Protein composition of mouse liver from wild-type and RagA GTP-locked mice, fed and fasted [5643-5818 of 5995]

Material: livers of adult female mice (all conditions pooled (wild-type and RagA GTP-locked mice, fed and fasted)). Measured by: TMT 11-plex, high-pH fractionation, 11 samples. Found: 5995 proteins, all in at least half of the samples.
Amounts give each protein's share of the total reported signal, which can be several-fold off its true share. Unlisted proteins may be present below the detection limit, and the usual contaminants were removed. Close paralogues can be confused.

{"Rank": 5643, "Symbol": "Klhl9", "Protein": "Kelch-like protein 9", "Abundance (ppm)": 7.5}
{"Rank": 5644, "Symbol": "Usp48", "Protein": "Ubiquitin carboxyl-terminal hydrolase 48", "Abundance (ppm)": 7.5}
{"Rank": 5645, "Symbol": "Zbtb7a", "Protein": "Zinc finger and BTB domain-containing protein 7A", "Abundance (ppm)": 7.5}
{"Rank": 5646, "Symbol": "Masp1", "Protein": "Mannan-binding lectin serine protease 1", "Abundance (ppm)": 7.5}
{"Rank": 5647, "Symbol": "Kat7", "Protein": "Histone acetyltransferase KAT7", "Abundance (ppm)": 7.5}
{"Rank": 5648, "Symbol": "Cfap36", "Protein": "Cilia- and flagella-associated protein 36", "Abundance (ppm)": 7.4}
{"Rank": 5649, "Symbol": "Fhl3", "Protein": "Four and a half LIM domains protein 3", "Abundance (ppm)": 7.4}
{"Rank": 5650, "Symbol": "Hgh1", "Protein": "Protein HGH1 homolog", "Abundance (ppm)": 7.4}
{"Rank": 5651, "Symbol": "Alg14", "Protein": "UDP-N-acetylglucosamine transferase subunit ALG14", "Abundance (ppm)": 7.4}
{"Rank": 5652, "Symbol": "Sft2d2", "Protein": "Vesicle transport protein SFT2B", "Abundance (ppm)": 7.4}
{"Rank": 5653, "Symbol": "Pfkfb2", "Protein": "6-phosphofructo-2-kinase/fructose-2,6-bisphosphatase 2", "Abundance (ppm)": 7.4}
{"Rank": 5654, "Symbol": "Hdac3", "Protein": "Histone deacetylase 3", "Abundance (ppm)": 7.4}
{"Rank": 5655, "Symbol": "Ankrd44", "Protein": "Serine/threonine-protein phosphatase 6 regulatory ankyrin repeat subunit B", "Abundance (ppm)": 7.4}
{"Rank": 5656, "Symbol": "Ddx51", "Protein": "ATP-dependent RNA helicase DDX51", "Abundance (ppm)": 7.4}
{"Rank": 5657, "Symbol": "Ppic", "Protein": "Peptidyl-prolyl cis-trans isomerase C", "Abundance (ppm)": 7.4}
{"Rank": 5658, "Symbol": "Pcm1", "Protein": "Pericentriolar material 1 protein", "Abundance (ppm)": 7.4}
{"Rank": 5659, "Symbol": "Pde4dip", "Protein": "Myomegalin", "Abundance (ppm)": 7.3}
{"Rank": 5660, "Symbol": "Igkv7-33", "Protein": "Ig kappa chain V-V region MOPC 21", "Abundance (ppm)": 7.3}
{"Rank": 5661, "Symbol": "Cd68", "Protein": "Macrosialin", "Abundance (ppm)": 7.3}
{"Rank": 5662, "Symbol": "Trim26", "Protein": "Tripartite motif-containing protein 26", "Abundance (ppm)": 7.3}
{"Rank": 5663, "Symbol": "Ggt6", "Protein": "Glutathione hydrolase 6", "Abundance (ppm)": 7.3}
{"Rank": 5664, "Symbol": "Onecut2/Onecut1/Onecut3", "Protein": "One cut domain family member 2", "Abundance (ppm)": 7.2}
{"Rank": 5665, "Symbol": "Stra6l", "Protein": "Stimulated by retinoic acid gene 6 protein-like", "Abundance (ppm)": 7.2}
{"Rank": 5666, "Symbol": "Rab28", "Protein": "Ras-related protein Rab-28", "Abundance (ppm)": 7.2}
{"Rank": 5667, "Symbol": "Clip2", "Protein": "CAP-Gly domain-containing linker protein 2", "Abundance (ppm)": 7.2}
{"Rank": 5668, "Symbol": "Ltv1", "Protein": "Protein LTV1 homolog", "Abundance (ppm)": 7.2}
{"Rank": 5669, "Symbol": "Atf7/Atf2", "Protein": "Cyclic AMP-dependent transcription factor ATF-7", "Abundance (ppm)": 7.2}
{"Rank": 5670, "Symbol": "Nat8f7/Nat8f3", "Protein": "N-acetyltransferase family 8 member 7", "Abundance (ppm)": 7.1}
{"Rank": 5671, "Symbol": "Cavin3", "Protein": "Caveolae-associated protein 3", "Abundance (ppm)": 7.1}
{"Rank": 5672, "Symbol": "FRRS1", "Protein": "Ferric-chelate reductase 1", "Abundance (ppm)": 7.1}
{"Rank": 5673, "Symbol": "Bcl9l", "Protein": "B-cell CLL/lymphoma 9-like protein", "Abundance (ppm)": 7.1}
{"Rank": 5674, "Symbol": "Gpn1", "Protein": "GPN-loop GTPase 1", "Abundance (ppm)": 7.1}
{"Rank": 5675, "Symbol": "Dhdds", "Protein": "Dehydrodolichyl diphosphate synthase complex subunit Dhdds", "Abundance (ppm)": 7.1}
{"Rank": 5676, "Symbol": "Dhx8", "Protein": "ATP-dependent RNA helicase DHX8", "Abundance (ppm)": 7.1}
{"Rank": 5677, "Symbol": "Yipf6", "Protein": "Protein YIPF6", "Abundance (ppm)": 7}
{"Rank": 5678, "Symbol": "Capn5", "Protein": "Calpain-5", "Abundance (ppm)": 7}
{"Rank": 5679, "Symbol": "Pycr2/Pycr1", "Protein": "Pyrroline-5-carboxylate reductase 2", "Abundance (ppm)": 7}
{"Rank": 5680, "Symbol": "Dhx57", "Protein": "Putative ATP-dependent RNA helicase DHX57", "Abundance (ppm)": 7}
{"Rank": 5681, "Symbol": "Tmem129", "Protein": "E3 ubiquitin-protein ligase TM129", "Abundance (ppm)": 7}
{"Rank": 5682, "Symbol": "Mindy2", "Protein": "Ubiquitin carboxyl-terminal hydrolase MINDY-2", "Abundance (ppm)": 7}
{"Rank": 5683, "Symbol": "Nfrkb", "Protein": "Nuclear factor related to kappa-B-binding protein", "Abundance (ppm)": 7}
{"Rank": 5684, "Symbol": "Ferry3", "Protein": "FERRY endosomal RAB5 effector complex subunit 3", "Abundance (ppm)": 7}
{"Rank": 5685, "Symbol": "Ubl3", "Protein": "Ubiquitin-like protein 3", "Abundance (ppm)": 6.9}
{"Rank": 5686, "Symbol": "Rpf1", "Protein": "Ribosome production factor 1", "Abundance (ppm)": 6.9}
{"Rank": 5687, "Symbol": "Tbc1d2b", "Protein": "TBC1 domain family member 2B", "Abundance (ppm)": 6.9}
{"Rank": 5688, "Symbol": "Nkrf", "Protein": "NF-kappa-B-repressing factor", "Abundance (ppm)": 6.9}
{"Rank": 5689, "Symbol": "Cpeb2/Cpeb3", "Protein": "Cytoplasmic polyadenylation element-binding protein 2", "Abundance (ppm)": 6.9}
{"Rank": 5690, "Symbol": "Lmcd1", "Protein": "LIM and cysteine-rich domains protein 1", "Abundance (ppm)": 6.8}
{"Rank": 5691, "Symbol": "Hck", "Protein": "Tyrosine-protein kinase HCK", "Abundance (ppm)": 6.8}
{"Rank": 5692, "Symbol": "Sec22a", "Protein": "Vesicle-trafficking protein SEC22a", "Abundance (ppm)": 6.8}
{"Rank": 5693, "Symbol": "Brcc3dc", "Protein": "Lys-63-specific deubiquitinase BRCC36-like", "Abundance (ppm)": 6.8}
{"Rank": 5694, "Symbol": "Rab11fip1/Rab11fip2", "Protein": "Rab11 family-interacting protein 1", "Abundance (ppm)": 6.8}
{"Rank": 5695, "Symbol": "Cdk2ap1/Cdk2ap2", "Protein": "Cyclin-dependent kinase 2-associated protein 1", "Abundance (ppm)": 6.8}
{"Rank": 5696, "Symbol": "Bckdk", "Protein": "Branched-chain alpha-ketoacid dehydrogenase kinase", "Abundance (ppm)": 6.8}
{"Rank": 5697, "Symbol": "P01656", "Protein": "Ig kappa chain V-III region MOPC 70", "Abundance (ppm)": 6.8}
{"Rank": 5698, "Symbol": "Rpa3", "Protein": "Replication protein A 14 kDa subunit", "Abundance (ppm)": 6.8}
{"Rank": 5699, "Symbol": "Mars2", "Protein": "Methionine--tRNA ligase, mitochondrial", "Abundance (ppm)": 6.7}
{"Rank": 5700, "Symbol": "Dstyk", "Protein": "Dual serine/threonine and tyrosine protein kinase", "Abundance (ppm)": 6.7}
{"Rank": 5701, "Symbol": "Clasrp", "Protein": "CLK4-associating serine/arginine rich protein", "Abundance (ppm)": 6.7}
{"Rank": 5702, "Symbol": "Gp1ba", "Protein": "Platelet glycoprotein Ib alpha chain", "Abundance (ppm)": 6.7}
{"Rank": 5703, "Symbol": "Kin", "Protein": "DNA/RNA-binding protein KIN17", "Abundance (ppm)": 6.6}
{"Rank": 5704, "Symbol": "Nfx1", "Protein": "Transcriptional repressor NF-X1", "Abundance (ppm)": 6.6}
{"Rank": 5705, "Symbol": "Ints12", "Protein": "Integrator complex subunit 12", "Abundance (ppm)": 6.6}
{"Rank": 5706, "Symbol": "Fbxw11", "Protein": "F-box/WD repeat-containing protein 11", "Abundance (ppm)": 6.6}
{"Rank": 5707, "Symbol": "Pcif1", "Protein": "mRNA (2'-O-methyladenosine-N(6)-)-methyltransferase", "Abundance (ppm)": 6.6}
{"Rank": 5708, "Symbol": "Pdxp", "Protein": "Chronophin", "Abundance (ppm)": 6.6}
{"Rank": 5709, "Symbol": "Exosc8", "Protein": "Exosome complex component RRP43", "Abundance (ppm)": 6.6}
{"Rank": 5710, "Symbol": "Map1lc3b", "Protein": "Microtubule-associated protein 1 light chain 3 beta", "Abundance (ppm)": 6.5}
{"Rank": 5711, "Symbol": "H2bc4/H2bc9/H2bc18/…", "Protein": "Histone H2B type 1-C/E/G", "Abundance (ppm)": 6.5}
{"Rank": 5712, "Symbol": "Uba52", "Protein": "Ubiquitin-ribosomal protein eL40 fusion protein", "Abundance (ppm)": 6.5}
{"Rank": 5713, "Symbol": "Zfyve26", "Protein": "Zinc finger FYVE domain-containing protein 26", "Abundance (ppm)": 6.4}
{"Rank": 5714, "Symbol": "Pnliprp1", "Protein": "Inactive pancreatic lipase-related protein 1", "Abundance (ppm)": 6.4}
{"Rank": 5715, "Symbol": "B4gat1", "Protein": "Beta-1,4-glucuronyltransferase 1", "Abundance (ppm)": 6.4}
{"Rank": 5716, "Symbol": "P01750", "Protein": "Ig heavy chain V region 102", "Abundance (ppm)": 6.4}
{"Rank": 5717, "Symbol": "Asap2", "Protein": "Arf-GAP with SH3 domain, ANK repeat and PH domain-containing protein 2", "Abundance (ppm)": 6.4}
{"Rank": 5718, "Symbol": "Srpk2", "Protein": "SRSF protein kinase 2", "Abundance (ppm)": 6.4}
{"Rank": 5719, "Symbol": "Ctdnep1", "Protein": "CTD nuclear envelope phosphatase 1", "Abundance (ppm)": 6.3}
{"Rank": 5720, "Symbol": "Alkbh5", "Protein": "RNA demethylase ALKBH5", "Abundance (ppm)": 6.3}
{"Rank": 5721, "Symbol": "Q9D8L0", "Protein": "Uncharacterized protein C11orf52 homolog", "Abundance (ppm)": 6.3}
{"Rank": 5722, "Symbol": "Bcl7c/Bcl7b/Bcl7a", "Protein": "B-cell CLL/lymphoma 7 protein family member C", "Abundance (ppm)": 6.3}
{"Rank": 5723, "Symbol": "Vma22", "Protein": "Vacuolar ATPase assembly protein VMA22", "Abundance (ppm)": 6.3}
{"Rank": 5724, "Symbol": "Naa11", "Protein": "N-alpha-acetyltransferase 11", "Abundance (ppm)": 6.3}
{"Rank": 5725, "Symbol": "Mfsd5", "Protein": "Molybdate-anion transporter", "Abundance (ppm)": 6.3}
{"Rank": 5726, "Symbol": "Tut4", "Protein": "Terminal uridylyltransferase 4", "Abundance (ppm)": 6.3}
{"Rank": 5727, "Symbol": "Tomm40l", "Protein": "Mitochondrial import receptor subunit TOM40B", "Abundance (ppm)": 6.3}
{"Rank": 5728, "Symbol": "Agap3", "Protein": "Arf-GAP with GTPase, ANK repeat and PH domain-containing protein 3", "Abundance (ppm)": 6.2}
{"Rank": 5729, "Symbol": "Atf7ip", "Protein": "Activating transcription factor 7-interacting protein 1", "Abundance (ppm)": 6.2}
{"Rank": 5730, "Symbol": "Sdhaf3", "Protein": "Succinate dehydrogenase assembly factor 3, mitochondrial", "Abundance (ppm)": 6.2}
{"Rank": 5731, "Symbol": "Pip5k1a", "Protein": "Phosphatidylinositol 4-phosphate 5-kinase type-1 alpha", "Abundance (ppm)": 6.2}
{"Rank": 5732, "Symbol": "Micall2", "Protein": "MICAL-like protein 2", "Abundance (ppm)": 6.2}
{"Rank": 5733, "Symbol": "Hscb", "Protein": "Iron-sulfur cluster co-chaperone protein HscB", "Abundance (ppm)": 6.2}
{"Rank": 5734, "Symbol": "C1qb", "Protein": "Complement C1q subcomponent subunit B", "Abundance (ppm)": 6.2}
{"Rank": 5735, "Symbol": "Sp1", "Protein": "Transcription factor Sp1", "Abundance (ppm)": 6.1}
{"Rank": 5736, "Symbol": "Slc12a9", "Protein": "Solute carrier family 12 member 9", "Abundance (ppm)": 6.1}
{"Rank": 5737, "Symbol": "Prex1", "Protein": "Phosphatidylinositol 3,4,5-trisphosphate-dependent Rac exchanger 1 protein", "Abundance (ppm)": 6.1}
{"Rank": 5738, "Symbol": "Slc25a30/Slc25a14", "Protein": "Kidney mitochondrial carrier protein 1", "Abundance (ppm)": 6.1}
{"Rank": 5739, "Symbol": "Raf1", "Protein": "RAF proto-oncogene serine/threonine-protein kinase", "Abundance (ppm)": 6.1}
{"Rank": 5740, "Symbol": "Them6", "Protein": "Protein THEM6", "Abundance (ppm)": 6}
{"Rank": 5741, "Symbol": "Clk3", "Protein": "Dual specificity protein kinase CLK3", "Abundance (ppm)": 6}
{"Rank": 5742, "Symbol": "Synj2bp", "Protein": "Synaptojanin-2-binding protein", "Abundance (ppm)": 6}
{"Rank": 5743, "Symbol": "Mfsd1", "Protein": "Lysosomal dipeptide transporter MFSD1", "Abundance (ppm)": 6}
{"Rank": 5744, "Symbol": "Ctu1", "Protein": "Cytoplasmic tRNA 2-thiolation protein 1", "Abundance (ppm)": 6}
{"Rank": 5745, "Symbol": "Stk39", "Protein": "STE20/SPS1-related proline-alanine-rich protein kinase", "Abundance (ppm)": 6}
{"Rank": 5746, "Symbol": "Prelid1", "Protein": "PRELI domain-containing protein 1, mitochondrial", "Abundance (ppm)": 5.9}
{"Rank": 5747, "Symbol": "Mettl2", "Protein": "tRNA N(3)-cytidine methyltransferase METTL2", "Abundance (ppm)": 5.9}
{"Rank": 5748, "Symbol": "Nr1h3/Nr1h2", "Protein": "Oxysterols receptor LXR-alpha", "Abundance (ppm)": 5.9}
{"Rank": 5749, "Symbol": "Npm3", "Protein": "Nucleoplasmin-3", "Abundance (ppm)": 5.9}
{"Rank": 5750, "Symbol": "Map2", "Protein": "Microtubule-associated protein 2", "Abundance (ppm)": 5.9}
{"Rank": 5751, "Symbol": "Upp1", "Protein": "Uridine phosphorylase 1", "Abundance (ppm)": 5.9}
{"Rank": 5752, "Symbol": "H2-Q7/H2-Q9", "Protein": "H-2 class I histocompatibility antigen, Q7 alpha chain", "Abundance (ppm)": 5.9}
{"Rank": 5753, "Symbol": "Mup20", "Protein": "Major urinary protein 20", "Abundance (ppm)": 5.9}
{"Rank": 5754, "Symbol": "Ppm1h", "Protein": "Protein phosphatase 1H", "Abundance (ppm)": 5.9}
{"Rank": 5755, "Symbol": "Morc3", "Protein": "MORC family CW-type zinc finger protein 3", "Abundance (ppm)": 5.8}
{"Rank": 5756, "Symbol": "Rsrc2", "Protein": "Arginine/serine-rich coiled-coil protein 2", "Abundance (ppm)": 5.8}
{"Rank": 5757, "Symbol": "Mical2", "Protein": "[F-actin]-monooxygenase MICAL2", "Abundance (ppm)": 5.8}
{"Rank": 5758, "Symbol": "Adipor2", "Protein": "Adiponectin receptor protein 2", "Abundance (ppm)": 5.8}
{"Rank": 5759, "Symbol": "Neo1", "Protein": "Neogenin", "Abundance (ppm)": 5.8}
{"Rank": 5760, "Symbol": "Taf8", "Protein": "Transcription initiation factor TFIID subunit 8", "Abundance (ppm)": 5.8}
{"Rank": 5761, "Symbol": "Znf771", "Protein": "Zinc finger protein 771", "Abundance (ppm)": 5.8}
{"Rank": 5762, "Symbol": "Setdb1", "Protein": "Histone-lysine N-methyltransferase SETDB1", "Abundance (ppm)": 5.7}
{"Rank": 5763, "Symbol": "Cnot6l", "Protein": "CCR4-NOT transcription complex subunit 6-like", "Abundance (ppm)": 5.7}
{"Rank": 5764, "Symbol": "Cers6", "Protein": "Ceramide synthase 6", "Abundance (ppm)": 5.7}
{"Rank": 5765, "Symbol": "Pogz", "Protein": "Pogo transposable element with ZNF domain", "Abundance (ppm)": 5.6}
{"Rank": 5766, "Symbol": "Anapc1", "Protein": "Anaphase-promoting complex subunit 1", "Abundance (ppm)": 5.6}
{"Rank": 5767, "Symbol": "Anxa13", "Protein": "Annexin A13", "Abundance (ppm)": 5.6}
{"Rank": 5768, "Symbol": "Chmp1b1", "Protein": "Charged multivesicular body protein 1B1", "Abundance (ppm)": 5.6}
{"Rank": 5769, "Symbol": "Pold3", "Protein": "DNA polymerase delta subunit 3", "Abundance (ppm)": 5.6}
{"Rank": 5770, "Symbol": "Ttc17", "Protein": "Tetratricopeptide repeat protein 17", "Abundance (ppm)": 5.6}
{"Rank": 5771, "Symbol": "Bscl2", "Protein": "Seipin", "Abundance (ppm)": 5.5}
{"Rank": 5772, "Symbol": "Nfyb", "Protein": "Nuclear transcription factor Y subunit beta", "Abundance (ppm)": 5.5}
{"Rank": 5773, "Symbol": "Dvl1", "Protein": "Segment polarity protein dishevelled homolog DVL-1", "Abundance (ppm)": 5.5}
{"Rank": 5774, "Symbol": "Ammecr1l", "Protein": "AMMECR1-like protein", "Abundance (ppm)": 5.5}
{"Rank": 5775, "Symbol": "Igfbp2", "Protein": "Insulin-like growth factor-binding protein 2", "Abundance (ppm)": 5.5}
{"Rank": 5776, "Symbol": "Dnajc30", "Protein": "DnaJ homolog subfamily C member 30, mitochondrial", "Abundance (ppm)": 5.5}
{"Rank": 5777, "Symbol": "Rnf170", "Protein": "E3 ubiquitin-protein ligase RNF170", "Abundance (ppm)": 5.4}
{"Rank": 5778, "Symbol": "Vasn", "Protein": "Vasorin", "Abundance (ppm)": 5.4}
{"Rank": 5779, "Symbol": "Znf106", "Protein": "Zinc finger protein 106", "Abundance (ppm)": 5.4}
{"Rank": 5780, "Symbol": "Immp1l", "Protein": "Mitochondrial inner membrane protease subunit 1", "Abundance (ppm)": 5.4}
{"Rank": 5781, "Symbol": "Ercc3", "Protein": "General transcription and DNA repair factor IIH helicase/translocase subunit XPB", "Abundance (ppm)": 5.4}
{"Rank": 5782, "Symbol": "Mmrn2", "Protein": "Multimerin-2", "Abundance (ppm)": 5.4}
{"Rank": 5783, "Symbol": "Prkar2b", "Protein": "cAMP-dependent protein kinase type II-beta regulatory subunit", "Abundance (ppm)": 5.4}
{"Rank": 5784, "Symbol": "Ocrl", "Protein": "Inositol polyphosphate 5-phosphatase OCRL", "Abundance (ppm)": 5.4}
{"Rank": 5785, "Symbol": "Nme7", "Protein": "Nucleoside diphosphate kinase homolog 7", "Abundance (ppm)": 5.3}
{"Rank": 5786, "Symbol": "Slfn5", "Protein": "Schlafen family member 5", "Abundance (ppm)": 5.3}
{"Rank": 5787, "Symbol": "Znhit2", "Protein": "Zinc finger HIT domain-containing protein 2", "Abundance (ppm)": 5.3}
{"Rank": 5788, "Symbol": "Atp2a3", "Protein": "Sarcoplasmic/endoplasmic reticulum calcium ATPase 3", "Abundance (ppm)": 5.3}
{"Rank": 5789, "Symbol": "Mblac1", "Protein": "Metallo-beta-lactamase domain-containing protein 1", "Abundance (ppm)": 5.3}
{"Rank": 5790, "Symbol": "Tmub1", "Protein": "Transmembrane and ubiquitin-like domain-containing protein 1", "Abundance (ppm)": 5.3}
{"Rank": 5791, "Symbol": "Tmem131", "Protein": "Transmembrane protein 131", "Abundance (ppm)": 5.2}
{"Rank": 5792, "Symbol": "Pxdc1", "Protein": "PX domain-containing protein 1", "Abundance (ppm)": 5.2}
{"Rank": 5793, "Symbol": "Pcsk5", "Protein": "Proprotein convertase subtilisin/kexin type 5", "Abundance (ppm)": 5.2}
{"Rank": 5794, "Symbol": "Pyurf", "Protein": "Protein preY, mitochondrial", "Abundance (ppm)": 5.2}
{"Rank": 5795, "Symbol": "Ehmt1", "Protein": "Histone-lysine N-methyltransferase EHMT1", "Abundance (ppm)": 5.2}
{"Rank": 5796, "Symbol": "Tcf20", "Protein": "Transcription factor 20", "Abundance (ppm)": 5.1}
{"Rank": 5797, "Symbol": "Ttl", "Protein": "Tubulin--tyrosine ligase", "Abundance (ppm)": 5.1}
{"Rank": 5798, "Symbol": "Jmjd1c", "Protein": "Probable JmjC domain-containing histone demethylation protein 2C", "Abundance (ppm)": 5.1}
{"Rank": 5799, "Symbol": "Camlg", "Protein": "Guided entry of tail-anchored proteins factor CAMLG", "Abundance (ppm)": 5.1}
{"Rank": 5800, "Symbol": "Fam20a", "Protein": "Pseudokinase FAM20A", "Abundance (ppm)": 5.1}
{"Rank": 5801, "Symbol": "Ago3/Ago4", "Protein": "Protein argonaute-3", "Abundance (ppm)": 5.1}
{"Rank": 5802, "Symbol": "Cela3b", "Protein": "Chymotrypsin-like elastase family member 3B", "Abundance (ppm)": 5.1}
{"Rank": 5803, "Symbol": "Homer3", "Protein": "Homer protein homolog 3", "Abundance (ppm)": 5.1}
{"Rank": 5804, "Symbol": "Mpeg1", "Protein": "Macrophage-expressed gene 1 protein", "Abundance (ppm)": 5}
{"Rank": 5805, "Symbol": "Gnb1", "Protein": "Guanine nucleotide-binding protein G(I)/G(S)/G(T) subunit beta-1", "Abundance (ppm)": 5}
{"Rank": 5806, "Symbol": "Sh3pxd2a", "Protein": "SH3 and PX domain-containing protein 2A", "Abundance (ppm)": 5}
{"Rank": 5807, "Symbol": "Nos3", "Protein": "Nitric oxide synthase 3", "Abundance (ppm)": 4.9}
{"Rank": 5808, "Symbol": "Zcrb1", "Protein": "Zinc finger CCHC-type and RNA-binding motif-containing protein 1", "Abundance (ppm)": 4.9}
{"Rank": 5809, "Symbol": "Sirt7", "Protein": "NAD-dependent protein deacetylase sirtuin-7", "Abundance (ppm)": 4.9}
{"Rank": 5810, "Symbol": "Acta2/Actg2", "Protein": "Actin, aortic smooth muscle", "Abundance (ppm)": 4.8}
{"Rank": 5811, "Symbol": "Nfkb2", "Protein": "Nuclear factor NF-kappa-B p100 subunit", "Abundance (ppm)": 4.8}
{"Rank": 5812, "Symbol": "Kdm6a", "Protein": "Lysine-specific demethylase 6A", "Abundance (ppm)": 4.8}
{"Rank": 5813, "Symbol": "Ankzf1", "Protein": "tRNA endonuclease ANKZF1", "Abundance (ppm)": 4.7}
{"Rank": 5814, "Symbol": "Arhgef17", "Protein": "Rho guanine nucleotide exchange factor 17", "Abundance (ppm)": 4.7}
{"Rank": 5815, "Symbol": "Pja2", "Protein": "E3 ubiquitin-protein ligase Praja-2", "Abundance (ppm)": 4.7}
{"Rank": 5816, "Symbol": "Arhgef5", "Protein": "Rho guanine nucleotide exchange factor 5", "Abundance (ppm)": 4.7}
{"Rank": 5817, "Symbol": "P01724", "Protein": "Ig lambda-1 chain V regions MOPC 104E/RPC20/J558/S104", "Abundance (ppm)": 4.7}
{"Rank": 5818, "Symbol": "Ppp2ca", "Protein": "Serine/threonine-protein phosphatase 2A catalytic subunit alpha isoform", "Abundance (ppm)": 4.7}